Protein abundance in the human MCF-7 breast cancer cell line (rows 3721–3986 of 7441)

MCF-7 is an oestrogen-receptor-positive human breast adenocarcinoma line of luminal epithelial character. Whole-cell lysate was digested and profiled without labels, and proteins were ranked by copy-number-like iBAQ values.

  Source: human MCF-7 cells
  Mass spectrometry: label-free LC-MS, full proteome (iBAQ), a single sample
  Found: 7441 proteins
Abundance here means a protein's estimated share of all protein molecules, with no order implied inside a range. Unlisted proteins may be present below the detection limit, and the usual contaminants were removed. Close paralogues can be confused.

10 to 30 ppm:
  ACSL4 (Long-chain-fatty-acid--CoA ligase 4)
  ACTR5 (Actin-related protein 5)
  AFF4 (AF4/FMR2 family member 4)
  AFG2B (ATPase family gene 2 protein homolog B)
  AGMAT (Guanidino acid hydrolase, mitochondrial)
  AGTPBP1 (Cytosolic carboxypeptidase 1)
  AKAP1 (A-kinase anchor protein 1, mitochondrial)
  ANKHD1 (Ankyrin repeat and KH domain-containing protein 1)
  ANKMY2 (Ankyrin repeat and MYND domain-containing protein 2)
  AP4E1 (AP-4 complex subunit epsilon-1)
  AP4M1 (AP-4 complex subunit mu-1)
  APTX (Aprataxin)
  ARFGEF1 (Brefeldin A-inhibited guanine nucleotide-exchange protein 1)
  ARIH1 (E3 ubiquitin-protein ligase ARIH1)
  ARL2BP (ADP-ribosylation factor-like protein 2-binding protein)
  ARMCX3 (Armadillo repeat-containing X-linked protein 3)
  ASPH (Aspartyl/asparaginyl beta-hydroxylase)
  BAD (Bcl2-associated agonist of cell death)
  BCAP29 (B-cell receptor-associated protein 29)
  BCL9L (B-cell CLL/lymphoma 9-like protein)
  BCR (Breakpoint cluster region protein)
  BECN1 (Beclin-1)
  BIN1 (Myc box-dependent-interacting protein 1)
  BMS1 (Ribosome biogenesis protein BMS1 homolog)
  BOD1L1 (Biorientation of chromosomes in cell division protein 1-like 1)
  BRAT1 (Integrator complex assembly factor BRAT1)
  BRD8 (Bromodomain-containing protein 8)
  BTAF1 (TATA-binding protein-associated factor 172)
  BTBD2 (BTB/POZ domain-containing protein 2)
  C1orf122 (Uncharacterized protein C1orf122)
  C1orf198 (Uncharacterized protein C1orf198)
  CAMKK2 (Calcium/calmodulin-dependent protein kinase kinase 2)
  CBL (E3 ubiquitin-protein ligase CBL)
  CBX8 (Chromobox protein homolog 8)
  CCNH (Cyclin-H)
  CCNK (Cyclin-K)
  CDS1 (Phosphatidate cytidylyltransferase 1)
  CERT1 (Ceramide transfer protein)
  CHGA (Chromogranin-A)
  CHPT1 (Cholinephosphotransferase 1)
  CLN3 (Battenin)
  CLPTM1L (Lipid scramblase CLPTM1L)
  CREBBP (CREB-binding protein)
  CRYZL1 (Quinone oxidoreductase-like protein 1)
  CSNK1D (Casein kinase I isoform delta)
  CSNK1E (Casein kinase I isoform epsilon)
  DCLK1 (Serine/threonine-protein kinase DCLK1)
  DDX55 (ATP-dependent RNA helicase)
  DENND2D (DENN domain-containing protein 2D)
  DHRS13 (Dehydrogenase/reductase SDR family member 13)
  DHX8 (ATP-dependent RNA helicase DHX8)
  DOCK7 (Dedicator of cytokinesis protein 7)
  DUS3L (tRNA-dihydrouridine(47) synthase [NAD(P)(+)]-like)
  DVL2 (Segment polarity protein dishevelled homolog DVL-2)
  ECD (Protein ecdysoneless homolog)
  ELOA (Elongin-A)
  ELP6 (Elongator complex protein 6)
  EML3 (Echinoderm microtubule-associated protein-like 3)
  EP400 (E1A-binding protein p400)
  EPB41L1 (Band 4.1-like protein 1)
  EPM2AIP1 (EPM2A-interacting protein 1)
  ERCC3 (General transcription and DNA repair factor IIH helicase/translocase subunit XPB)
  ESR1 (Estrogen receptor)
  EVPL (Envoplakin)
  EXOC6 (Exocyst complex component 6)
  EYA3 (Protein phosphatase EYA3)
  FAM120B (Constitutive coactivator of peroxisome proliferator-activated receptor gamma)
  FAM83D (Protein FAM83D)
  FAM98A (Protein FAM98A)
  FHOD1 (FH1/FH2 domain-containing protein 1)
  FNBP1L (Formin-binding protein 1-like)
  FNTA (Protein farnesyltransferase/geranylgeranyltransferase type-1 subunit alpha)
  FOXRED1 (FAD-dependent oxidoreductase domain-containing protein 1)
  FRMD8 (FERM domain-containing protein 8)
  FSD1 (Fibronectin type III and SPRY domain-containing protein 1)
  FXR2 (RNA-binding protein FXR2)
  GALNT6 (Polypeptide N-acetylgalactosaminyltransferase 6)
  GCAT (2-amino-3-ketobutyrate coenzyme A ligase, mitochondrial)
  GCLM (Glutamate--cysteine ligase regulatory subunit)
  GEMIN6 (Gem-associated protein 6)
  GGA1 (ADP-ribosylation factor-binding protein GGA1)
  GIT2 (ARF GTPase-activating protein GIT2)
  GOLGB1 (Golgin subfamily B member 1)
  GOLPH3 (Golgi phosphoprotein 3)
  GOPC (Golgi-associated PDZ and coiled-coil motif-containing protein)
  GPATCH4 (G patch domain-containing protein 4)
  GPSM1 (G-protein-signaling modulator 1)
  HDAC3 (Histone deacetylase 3)
  HINT3 (Adenosine 5'-monophosphoramidase HINT3)
  HOMER1 (Homer protein homolog 1)
  HPS6 (BLOC-2 complex member HPS6)
  HSD17B11 (Estradiol 17-beta-dehydrogenase 11)
  IFT122 (Intraflagellar transport protein 122 homolog)
  IFT20 (Intraflagellar transport protein 20 homolog)
  IGF2BP3 (Insulin-like growth factor 2 mRNA-binding protein 3)
  INPP5K (Inositol polyphosphate 5-phosphatase K)
  INTS12 (Integrator complex subunit 12)
  INTS15 (Integrator complex subunit 15)
  KANSL2 (KAT8 regulatory NSL complex subunit 2)
  KAT7 (Histone acetyltransferase KAT7)
  KEAP1 (Kelch-like ECH-associated protein 1)
  KIAA1191 (Putative monooxygenase p33MONOX)
  KIF2C (Kinesin-like protein KIF2C)
  KIF3A (Kinesin-like protein KIF3A)
  KLF16 (Krueppel-like factor 16)
  KNOP1 (Lysine-rich nucleolar protein 1)
  KPTN (KICSTOR complex protein kaptin)
  KTI12 (Protein KTI12 homolog)
  LAMB1 (Laminin subunit beta-1)
  LIN28B (Protein lin-28 homolog B)
  LPCAT2 (Lysophosphatidylcholine acyltransferase 2)
  LPIN3 (Phosphatidate phosphatase LPIN3)
  LRCH3 (DISP complex protein LRCH3)
  LTV1 (Protein LTV1 homolog)
  LUC7L (Putative RNA-binding protein Luc7-like 1)
  MAP7 (Ensconsin)
  MARCHF5 (E3 ubiquitin-protein ligase MARCHF5)
  MBOAT7 (Membrane-bound acylglycerophosphatidylinositol O-acyltransferase MBOAT7)
  MECP2 (Methyl-CpG-binding protein 2)
  MED1 (Mediator of RNA polymerase II transcription subunit 1)
  MED21 (Mediator of RNA polymerase II transcription subunit 21)
  MED23 (Mediator of RNA polymerase II transcription subunit 23)
  MED29 (Mediator of RNA polymerase II transcription subunit 29)
  METTL15 (12S rRNA N(4)-cytidine methyltransferase METTL15)
  MICU1 (Calcium uptake protein 1, mitochondrial)
  MIOS (GATOR2 complex protein MIOS)
  MIPEP (Mitochondrial intermediate peptidase)
  MMAA (Methylmalonic aciduria type A protein, mitochondrial)
  MPHOSPH6 (M-phase phosphoprotein 6)
  MRPL34 (Large ribosomal subunit protein bL34m)
  MRPS24 (Small ribosomal subunit protein uS3m)
  MTHFD2 (Bifunctional methylenetetrahydrofolate dehydrogenase/cyclohydrolase, mitochondrial)
  MVB12A (Multivesicular body subunit 12A)
  NBAS (NBAS subunit of NRZ tethering complex)
  NCOA3 (Nuclear receptor coactivator 3)
  NDE1 (Nuclear distribution protein nudE homolog 1)
  NEDD4L (E3 ubiquitin-protein ligase NEDD4-like)
  NEU1 (Sialidase-1)
  NLE1 (Notchless protein homolog 1)
  NOP9 (Nucleolar protein 9)
  NR3C1 (Glucocorticoid receptor)
  NUP54 (Nucleoporin p54)
  OPA3 (Optic atrophy 3 protein)
  ORC5 (Origin recognition complex subunit 5)
  PALS2 (Protein PALS2)
  PARD3 (Partitioning defective 3 homolog)
  PARP16 (Protein mono-ADP-ribosyltransferase PARP16)
  PATZ1 (POZ-, AT hook-, and zinc finger-containing protein 1)
  PHKB (Phosphorylase b kinase regulatory subunit beta)
  PIK3C3 (Phosphatidylinositol 3-kinase catalytic subunit type 3)
  PITPNC1 (Cytoplasmic phosphatidylinositol transfer protein 1)
  PLA2G15 (Lysosomal phospholipase A and acyltransferase)
  PLEK (Pleckstrin)
  PLIN2 (Perilipin-2)
  POLE (DNA polymerase epsilon catalytic subunit A)
  POLR3E (DNA-directed RNA polymerase III subunit RPC5)
  POMP (Proteasome maturation protein)
  POP5 (Ribonuclease P/MRP protein subunit POP5)
  PPP2R1B (Serine/threonine-protein phosphatase 2A 65 kDa regulatory subunit A beta isoform)
  PPP6R2 (Serine/threonine-protein phosphatase 6 regulatory subunit 2)
  PRKAB1 (5'-AMP-activated protein kinase subunit beta-1)
  PRPF38A (Pre-mRNA-splicing factor 38A)
  PSME3IP1 (PSME3-interacting protein)
  PTER (N-acetyltaurine hydrolase)
  PTPRK (Receptor-type tyrosine-protein phosphatase kappa)
  PXMP4 (Peroxisomal membrane protein 4)
  RAB29 (Ras-related protein Rab-7L1)
  RAB3GAP1 (Rab3 GTPase-activating protein catalytic subunit)
  RAB3IP (Rab-3A-interacting protein)
  RAB8B (Ras-related protein Rab-8B)
  RAB9A (Ras-related protein Rab-9A)
  RANBP9 (Ran-binding protein 9)
  RBM33 (RNA-binding protein 33)
  RFT1 (Man(5)GlcNAc(2)-PP-dolichol translocation protein RFT1)
  RHOT1 (Mitochondrial Rho GTPase 1)
  RICTOR (Rapamycin-insensitive companion of mTOR)
  RMC1 (Regulator of MON1-CCZ1 complex)
  ROMO1 (Reactive oxygen species modulator 1)
  RPAIN (RPA-interacting protein)
  RPUSD2 (Pseudouridylate synthase RPUSD2)
  RRAGA/RRAGB (Ras-related GTP-binding protein A)
  RSBN1L (Lysine-specific demethylase RSBN1L)
  RUSF1 (RUS family member 1)
  RXRB (Retinoic acid receptor RXR-beta)
  S100A8 (Protein S100-A8)
  SCML2 (Sex comb on midleg-like protein 2)
  SCRN2 (Secernin-2)
  SEH1L (Nucleoporin SEH1)
  SEPSECS (O-phosphoseryl-tRNA(Sec) selenium transferase)
  SF3B4 (Splicing factor 3B subunit 4)
  SH2D3A (SH2 domain-containing protein 3A)
  SH3PXD2B (SH3 and PX domain-containing protein 2B)
  SIRT1 (NAD-dependent protein deacetylase sirtuin-1)
  SLC52A2 (Solute carrier family 52, riboflavin transporter, member 2)
  SLFN5 (Schlafen family member 5)
  SLX9 (Ribosome biogenesis protein SLX9 homolog)
  SMAD4 (Mothers against decapentaplegic homolog 4)
  SMARCAL1 (SWI/SNF-related matrix-associated actin-dependent regulator of chromatin subfamily A-like protein 1)
  SMARCD1 (SWI/SNF-related matrix-associated actin-dependent regulator of chromatin subfamily D member 1)
  SMIM7 (Small integral membrane protein 7)
  SNX18 (Sorting nexin-18)
  SRBD1 (S1 RNA-binding domain-containing protein 1)
  SRF (Serum response factor)
  SRR (Serine racemase)
  STK4 (Serine/threonine-protein kinase 4)
  STX3 (Syntaxin-3)
  TADA1 (Transcriptional adapter 1)
  TAP1 (Antigen peptide transporter 1)
  TBC1D10A (TBC1 domain family member 10A)
  TBC1D22A (TBC1 domain family member 22A)
  TEX30 (Testis-expressed protein 30)
  THADA (tRNA (32-2'-O)-methyltransferase regulator THADA)
  TIMELESS (Protein timeless homolog)
  TM7SF2 (Delta(14)-sterol reductase TM7SF2)
  TMED3 (Transmembrane emp24 domain-containing protein 3)
  TMEM126A (Transmembrane protein 126A)
  TMEM245 (Transmembrane protein 245)
  TOM1 (Target of Myb1 membrane trafficking protein)
  TOMM22 (Mitochondrial import receptor subunit TOM22 homolog)
  TPRKB (EKC/KEOPS complex subunit TPRKB)
  TRAPPC2L (Trafficking protein particle complex subunit 2-like protein)
  TRIM16 (Tripartite motif-containing protein 16)
  TRIP11 (Thyroid receptor-interacting protein 11)
  TSPAN6 (Tetraspanin-6)
  TTI1 (TELO2-interacting protein 1 homolog)
  TYW5 (tRNA wybutosine-synthesizing protein 5)
  UAP1L1 (UDP-N-acetylhexosamine pyrophosphorylase-like protein 1)
  UBAC2 (Ubiquitin-associated domain-containing protein 2)
  UBL7 (Ubiquitin-like protein 7)
  UQCRH (Cytochrome b-c1 complex subunit 6, mitochondrial)
  USP19 (Ubiquitin carboxyl-terminal hydrolase 19)
  USP32 (Ubiquitin carboxyl-terminal hydrolase 32)
  USP4 (Ubiquitin carboxyl-terminal hydrolase 4)
  UTP3 (Something about silencing protein 10)
  VMA22 (Vacuolar ATPase assembly protein VMA22)
  VPS37B (Vacuolar protein sorting-associated protein 37B)
  WAPL (Wings apart-like protein homolog)
  WARS2 (Tryptophan--tRNA ligase, mitochondrial)
  WASHC2A (WASH complex subunit 2A)
  WBP4 (WW domain-binding protein 4)
  WDR13 (WD repeat-containing protein 13)
  WDR26 (WD repeat-containing protein 26)
  WDR36 (WD repeat-containing protein 36)
  WDR37 (WD repeat-containing protein 37)
  WWP2 (NEDD4-like E3 ubiquitin-protein ligase WWP2)
  XAB2 (Pre-mRNA-splicing factor SYF1)
  XPC (DNA repair protein complementing XP-C cells)
  XPO6 (Exportin-6)
  XYLB (Xylulose kinase)
  YES1 (Tyrosine-protein kinase Yes)
  YIPF4 (Protein YIPF4)
  YME1L1 (ATP-dependent zinc metalloprotease YME1L1)
  YTHDF1 (YTH domain-containing family protein 1)
  ZBTB10 (Zinc finger and BTB domain-containing protein 10)
  ZBTB12 (Zinc finger and BTB domain-containing protein 12)
  ZC3H11A (Zinc finger CCCH domain-containing protein 11A)
  ZDHHC20 (Palmitoyltransferase ZDHHC20)
  ZFYVE19 (Abscission/NoCut checkpoint regulator)
  ZFYVE21 (Zinc finger FYVE domain-containing protein 21)
  ZNF511 (Zinc finger protein 511)
  ZNF512B (Zinc finger protein 512B)
  ZNF592 (Zinc finger protein 592)
  ZNF609 (Zinc finger protein 609)
  ZNF830 (Zinc finger protein 830)
  ZNHIT3 (Zinc finger HIT domain-containing protein 3)
  ZNRF1 (E3 ubiquitin-protein ligase ZNRF1)